# rRNA-processing protein FCF1 (FCF1) in Saccharomyces cerevisiae

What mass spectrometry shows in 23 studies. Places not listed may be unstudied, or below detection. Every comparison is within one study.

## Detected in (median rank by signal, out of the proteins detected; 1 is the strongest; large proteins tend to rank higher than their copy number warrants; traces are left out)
- cultured cells | rank 2200 of 3900 (18 studies, middle half 1900 to 2400)

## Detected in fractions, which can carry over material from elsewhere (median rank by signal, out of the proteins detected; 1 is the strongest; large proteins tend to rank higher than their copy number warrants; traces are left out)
- cultured cells, chromatin | rank 430 of 4000 (1 study)
- cultured cells, 78,000 g pellet | rank 620 of 2800 (1 study)
- cultured cells, 24,000 g pellet | rank 800 of 3400 (1 study)
- cultured cells, carbonate-washed membranes | rank 850 of 2900 (1 study)

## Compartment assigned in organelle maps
- nucleus | yeast cells

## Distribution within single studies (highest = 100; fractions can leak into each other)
- fractions of cultured cells: carbonate-washed membranes 100, crude membranes 53, ER membranes, Rtn1 immunoisolation 43, whole 25
- fractions of cultured cells: 78,000 g pellet 100, 24,000 g pellet 88, 12,000 g pellet 57, 1,000 g pellet 37, down to cytosol 21

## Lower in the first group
- tunicamycin (4 h) vs untreated — wild-type Saccharomyces cerevisiae cells grown in SCD medium — 2.4× (n=4)
- tunicamycin (4 h) vs untreated, in rpn4 deletion cells — wild-type Saccharomyces cerevisiae cells grown in SCD medium — 2.6× (n=4)
- Zeocin vs untreated, in wild-type cells — chromatin fraction of alpha-factor G1-arrested Saccharomyces cerevisiae cells — 2.2× (n=3)
- 42 °C for 30 min vs 25 °C, Hsf1-depleted Msn2/4-deleted cells — Saccharomyces cerevisiae anchor-away strain cells — 1.9× (n=3)
- Hsf1 depletion with Msn2/Msn4 deletion vs control strain, at 42 °C for 30 min — Saccharomyces cerevisiae anchor-away strain cells — 1.8× (n=3)
- desiccated and rehydrated soluble fraction vs total lysate — clarified lysate of Saccharomyces cerevisiae BY4742 cells from log-phase culture — 2.1× (n=3)
- 2 ug/ml tunicamycin (3 h) vs untreated — whole-cell homogenate of Saccharomyces cerevisiae (strain SSY122) cells grown in SCD medium — 2.3× (n=3)
- prior heat shock vs no heat shock, 20 h glucose starvation — haploid Saccharomyces cerevisiae cells grown in SCD medium — 1.7× (n=4)

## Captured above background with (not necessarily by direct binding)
- eGFP-Atg8 pull-down (wild-type Ede1) vs untagged control — anti-GFP pull-downs from rapamycin-treated Saccharomyces cerevisiae cells — quantified only in Atg8 with Ede1 (n=4)
- eGFP-Atg8 pull-down (Ede1 AIM mutant) vs untagged control — anti-GFP pull-downs from rapamycin-treated Saccharomyces cerevisiae cells — quantified only in Atg8 with Ede1 AIM mutant (n=4)
- Pwp2-GFP pull-down vs GFP alone, both with empty vector — GFP-Trap pull-downs from baker's yeast cells — quantified only in Pwp2 ev (n=4)
- Pwp2-GFP pull-down vs GFP alone, both with b2-DHFR clogger induced — GFP-Trap pull-downs from baker's yeast cells — quantified only in Pwp2 clogger (n=4)
- Utp18-GFP pull-down vs GFP alone, both with empty vector — GFP-Trap pull-downs from baker's yeast cells — quantified only in Utp18 ev (n=4)
- Utp18-GFP pull-down vs GFP alone, both with b2-DHFR clogger induced — GFP-Trap pull-downs from baker's yeast cells — quantified only in Utp18 clogger (n=4)